== GNPTAB – N-acetylglucosamine-1-phosphotransferase subunits alpha/beta, Homo sapiens [Q3T906] ==

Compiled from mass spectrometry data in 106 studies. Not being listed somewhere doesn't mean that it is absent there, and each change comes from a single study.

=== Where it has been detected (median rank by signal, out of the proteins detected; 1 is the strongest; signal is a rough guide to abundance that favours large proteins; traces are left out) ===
MEL202 R625G-DEG cells: no. 2000 of 7900 (1 study)
Huh7 cells (Homo sapiens with Severe acute respiratory syndrome coronavirus 2): no. 2000 of 7600 (1 study)
293T cells: no. 2300 of 7600 (1 study)
Calu-3 cells: no. 2300 of 7400 (1 study)
293T cells (Homo sapiens with Severe acute respiratory syndrome coronavirus 2): no. 2400 of 7600 (1 study)
SK-MEL-28 cells: no. 2300 of 7000 (2 studies, 1600 to 3000)
Calu-3 cells (Homo sapiens with Severe acute respiratory syndrome coronavirus 2): no. 2500 of 7400 (1 study)
iPSC-derived macrophages: no. 3000 of 9100 (1 study)
UPMM2 cells: no. 1900 of 3000 (1 study)
UPMM3 cells: no. 2000 of 3200 (1 study)
Caco-2 cells: no. 3200 of 7400 (1 study)
monocyte-derived macrophages: no. 2600 of 5000 (2 studies, 2000 to 3300)
Caco-2 cells (Homo sapiens with Severe acute respiratory syndrome coronavirus 2): no. 3200 of 7400 (1 study)
BT-20 cells: no. 3400 of 8100 (1 study)
D283 Med cells: no. 3700 of 9600 (1 study)
skin-derived mast cells: no. 2500 of 4100 (1 study)
HLE-B3 cells: no. 2600 of 4600 (1 study)
TEX cells: no. 3300 of 6800 (1 study)
HT-1080 cells: no. 3800 of 8900 (1 study)
renal proximal tubular epithelial cells: no. 3700 of 7500 (1 study)
soleus muscle: no. 3200 of 5800 (1 study)
granulosa cells: no. 2900 of 4600 (1 study)
RC-K8 cells: no. 3800 of 7800 (1 study)
SK-MEL-2 cells: no. 3900 of 8000 (1 study)
WM239A cells: no. 3700 of 7200 (1 study)
embryoid bodies: no. 4300 of 9500 (1 study)
MCF7 cells: no. 3900 of 7800 (5 studies, 1800 to 4700)
renal proximal tubular epithelial cells (Homo sapiens with BK polyomavirus): no. 3800 of 7500 (1 study)
PEO1 cells: no. 3500 of 6300 (1 study)
RCC4 cells: no. 3600 of 6300 (1 study)
MNT-1 cells: no. 3500 of 5800 (2 studies, 1800 to 5200)
KM12L4a cells: no. 3500 of 5600 (1 study)
HFFF2 cells (Homo sapiens with Human betaherpesvirus 5): no. 3900 of 6800 (1 study)
PANC-1 cells: no. 4200 of 7800 (1 study)
1BR3-hTERT cells: no. 4100 of 7400 (1 study)
valve interstitial cells: no. 4200 of 7600 (1 study)
germinal vesicle oocytes: no. 3800 of 6000 (1 study)
hepatic stellate cells: no. 3900 of 6400 (1 study)
MCF7 and T47D cells: no. 4200 of 7400 (1 study)
Jurkat cells: no. 4400 of 7700 (1 study)
CD4+ T cells: no. 4400 of 7700 (1 study)
2-cell embryo: no. 3900 of 6100 (1 study)
KBM-7 cells: no. 4400 of 7500 (1 study)
OCI-Ly1 cells: no. 4500 of 7900 (1 study)
HFFF-TERT fibroblasts (Homo sapiens with Human betaherpesvirus 5): no. 4000 of 6200 (1 study)
OV231 cells: no. 4400 of 7200 (1 study)
K029A cells: no. 4200 of 6600 (1 study)
blastocyst: no. 4000 of 5800 (1 study)
KM12 cells: no. 4300 of 6700 (1 study)
induced pluripotent stem cells: no. 5000 of 8800 (4 studies, 2200 to 6300)
microglia: no. 4600 of 7200 (1 study)
kidney tubular epithelial cells: no. 5200 of 9200 (1 study)
Huh7 cells: no. 4700 of 7600 (3 studies, 2000 to 6600)
LNCaP AI cells: no. 4500 of 6700 (1 study)
KYSE-270 cells: no. 5000 of 8300 (1 study)
OVCAR-3 cells: no. 4700 of 7300 (1 study)
trophectoderm-like cells: no. 5200 of 8600 (1 study)
HFFF2 cells: no. 4500 of 6700 (1 study)
T-ALL cells: no. 4800 of 7500 (1 study)
Huh7 cells (Homo sapiens with MERS coronavirus): no. 4600 of 6900 (1 study)
DAOY cells: no. 4700 of 7000 (1 study)
HepG2 cells: no. 5100 of 8200 (3 studies, 3500 to 5600)
urothelial cells (Homo sapiens with BK polyomavirus): no. 4900 of 7500 (1 study)
foreskin fibroblasts: no. 5300 of 8800 (1 study)
MDA-MB-468 cells: no. 5800 of 11000 (1 study)
T-REx-293 cells: no. 5300 of 8900 (1 study)
urothelial cells: no. 4900 of 7500 (1 study)
HCT116 cells: no. 5700 of 9700 (2 studies, 4400 to 6900)
A549 cells (Homo sapiens with Influenza A virus): no. 5400 of 8600 (1 study)
IMR-90 cells: no. 5100 of 7500 (1 study)
SUM159PT cells: no. 5000 of 7200 (1 study)
LS1034 cells: no. 5200 of 7900 (1 study)
NCI-H929 cells: no. 5500 of 8500 (1 study)
TT cells: no. 5400 of 8100 (1 study)
iPSC-derived cardiomyocytes: no. 6400 of 11000 (1 study)
LS180 cells: no. 6400 of 11000 (1 study)
head and neck squamous cell carcinoma tumor: no. 6000 of 9200 (1 study)
HAP1 cells: no. 5800 of 8400 (3 studies, 4000 to 6400)
JJN-3 cells: no. 5800 of 8400 (1 study)
HEK293 cells: no. 6300 of 9800 (2 studies, 5700 to 6900)
LNCaP cells: no. 6000 of 8800 (1 study)
1321N1 cells: no. 6700 of 11000 (1 study)
embryonic stem cells: no. 6300 of 9000 (1 study)
SNU-C5 cells (Homo sapiens with Escherichia coli): no. 6400 of 9100 (1 study)
colorectal tumor: no. 6700 of 10000 (1 study)
Merkel cell carcinoma xenograft tumor (Homo sapiens with Mus musculus): no. 7100 of 11000 (1 study)

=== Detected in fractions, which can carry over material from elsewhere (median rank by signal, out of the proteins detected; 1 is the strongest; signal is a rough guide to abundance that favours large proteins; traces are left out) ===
metastatic melanoma tissue, extracellular vesicles: no. 450 of 6000 (1 study)
plasma cells, cell surface: no. 600 of 3500 (1 study)
A549 cells, early endosomes (Homo sapiens with Influenza A virus): no. 2000 of 7400 (1 study)

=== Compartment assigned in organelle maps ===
golgi apparatus: Flp-In 293 cells
Golgi apparatus: U2OS cells, iNeurons

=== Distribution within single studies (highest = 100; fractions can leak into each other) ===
biliary tract cancer cell lines 100, skin cancer cell lines 74, prostate cancer cell lines 63, pleura cancer cell lines 57, down to bone cancer cell lines 33
MCF7 cells 100, LCC2 cells 89, HCC70 cells 88, SK-BR-3 cells 76, down to BT-549 cells 44
HCC1419 cells 100, MCF7 cells 91, T47D cells 81, HCC38 cells 78, down to SUM149PT cells 50
SH-4 cells 100, G-361 cells 58, SK-MEL-3 cells 57, SK-MEL-1 cells 33, down to A375 cells 6
TALL-104 cells 100, Kasumi-10 cells 92, COG-LL-355h cells 82, PEER cells 75, down to KARPAS-45 cells 28
SK-MEL-2 cells 100, MCF7 cells 39, NCI-H2030 cells 32, A431 cells 26, down to K562 cells 9
fractions of HEK293T cells: SEC61b-positive ER membrane vesicles 100, microsomes 42, whole 21

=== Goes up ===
primary B cells isolated from human peripheral blood and cultured | EBV infection (14 days) vs uninfected | 1.6x (n=3)
primary B cells isolated from human peripheral blood and cultured | EBV infection (28 days) vs uninfected | 2.1x (n=3)
cultured human cells (FamC set) | Torin plus ATR inhibitor vs Torin alone | 1.3x (n=4)
cultured human cells | STM METTL3 inhibitor vs DMSO | 2x (n=4)
cell surface of human HF-TERT fibroblasts infected with HCMV for 72 h | HCMV lacking UL148 and UL148D vs wild-type HCMV | 1.7x (n=2)
human HMC3 microglial cells | Torin2 (24 h) vs DMSO | 2.3x (n=3)
NP-40-insoluble fraction of human IMR90 lung fibroblasts | replicative senescent vs proliferative, both ATP-supplemented | 2.3x (n=4)
H9 human embryonic stem cells differentiating into induced neurons by NGN2 induction | day 1 vs day 0 of neuronal differentiation | 1.3x (n=2)
H9 human embryonic stem cells differentiating into induced neurons by NGN2 induction | day 4 vs day 0 of neuronal differentiation | 1.5x (n=2)
human Ff-I01 iPSCs differentiated into hepatocyte-like cells in 2D culture | day 11 of differentiation vs day 0 iPSCs | 1.7x (n=3)
human Ff-I01 iPSCs differentiated into hepatocyte-like cells in 2D culture | day 13 of differentiation vs day 0 iPSCs | 2x (n=3)
human Ff-I01 iPSCs differentiated into hepatocyte-like cells in 2D culture | day 17 of differentiation vs day 0 iPSCs | 2.2x (n=2)
human Ff-I01 iPSCs differentiated into hepatocyte-like cells in 2D culture | day 21 of differentiation vs day 0 iPSCs | 1.8x (n=3)
human MCF7 breast cancer cells | tamoxifen-resistant (TAMR) vs parental, both serum-starved and unstimulated | 2.1x (n=3)
human MCF7 breast cancer cells | tamoxifen-resistant (TAMR) cells with 4-hydroxytamoxifen vs parental cells in normal medium | 1.6x (n=3)
human MDA-MB-231 breast cancer cells | palbociclib (7 days) vs DMSO, in serum-containing medium | 2.1x (n=2)
human MDA-MB-231 breast cancer cells | palbociclib (7 days) vs DMSO, serum-free medium for the last 24 h | 1.9x (n=3)
human PaTu-8902 pancreatic cancer cells | 500 nM brequinar (7 days) vs DMSO | 1.9x (n=3)
human PaTu-8902 pancreatic cancer cells | 5 uM brequinar (7 days) vs DMSO | 1.7x (n=3)
human SH-SY5Y neuroblastoma cells | differentiation for 10 days vs undifferentiated, wild type | 2.3x (n=3)
human SK-MEL-2 melanoma cells | CDS2 knockout vs control sgRNA | 1.5x (n=4)

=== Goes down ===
human A549 lung carcinoma cells | cisplatin vs dimethylformamide vehicle | 1.5x (n=5)
embryoid bodies differentiated from human hi12 iPSCs vs human hi12 induced pluripotent stem cells | embryoid bodies vs iPSCs | 2.1x (n=3)
human HCT116 cells with auxin-inducible degron-tagged UPF1 | auxin-induced UPF1 depletion (12 h) vs DMSO | 1.7x (n=3)
human HCT116 cells with auxin-inducible degron-tagged UPF1 | auxin-induced UPF1 depletion (15 h) vs DMSO | 1.8x (n=5)
human HCT116 cells with auxin-inducible degron-tagged UPF1 | auxin-induced UPF1 depletion (18 h) vs DMSO | 1.7x (n=5)
human HCT116 cells with auxin-inducible degron-tagged UPF1 | auxin-induced UPF1 depletion (24 h) vs DMSO | 1.8x (n=4)
human HEK293 wild-type cells | hypoxia (1% O2, 1 week) vs normoxia (21% O2) | 1.8x (n=3)
human Huh7.5 hepatoma cells transduced with lentivirus | Zika virus infection vs mock, in empty-vector control cells | quantified only in control mock (n=4)
human Huh7.5 hepatoma cells transduced with lentivirus | dengue virus 2 infection vs mock, in empty-vector control cells | quantified only in control mock (n=5)
human jejunal enteroids derived from adult stem cells | apical-out suspension culture vs Matrigel culture, both in differentiation medium for 6 days | quantified only in Matrigel enteroids (n=4)
human K029A melanoma cells | chronic BRAF-inhibitor resistant vs parental, both DMSO-treated | 6.6x (n=3)
human MCF7 breast cancer cells | STARD7 shRNA knockdown vs control shRNA | 1.7x (n=3)

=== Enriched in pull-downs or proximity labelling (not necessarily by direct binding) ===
anti-HA pull-downs from human A549 cells constitutively expressing HA-tagged proteins | HA-ATL3 pull-down vs HA tag alone, mock-infected | quantified only in ATL3 mock (n=4)
anti-GFP pull-downs from human HEK293T cells transiently expressing split-Venus fragments | FAM134C homodimer pull-down vs Venus fragments alone | quantified only in FAM134C homodimer (n=3)
StcE E447D mucin pull-downs from human OVCAR-3 ovarian cancer cell lysate vs human OVCAR-3 ovarian cancer cell lysate | StcE E447D pull-down vs unenriched lysate | 57x (n=3)
StcE E447D mucin pull-downs from human SK-BR-3 breast cancer cell lysate vs human SK-BR-3 breast cancer cell lysate | StcE E447D pull-down vs unenriched lysate | 2000x (n=3)

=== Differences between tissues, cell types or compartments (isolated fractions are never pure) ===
Homo sapiens A549 cells | late vs early endosomes, infected without amphotericin B | 5.4x lower (n=3)
Homo sapiens | hepatic stellate cells vs hepatocytes | quantified only in Stellate cells (n=3)